Title: Keratin, type I cytoskeletal 39 (KRT39) in Homo sapiens [Q6A163]

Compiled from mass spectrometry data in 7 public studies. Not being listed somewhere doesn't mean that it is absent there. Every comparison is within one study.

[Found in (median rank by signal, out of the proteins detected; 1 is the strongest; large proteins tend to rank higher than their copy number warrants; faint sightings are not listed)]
  hair shaft | no. 16 of 440 (3 studies, 14 to 24)
  hair | no. 40 of 340 (2 studies, 23 to 56)
  tumor interstitial fluid | no. 570 of 2200 (1 study)
  melanoma | no. 5000 of 7300 (1 study)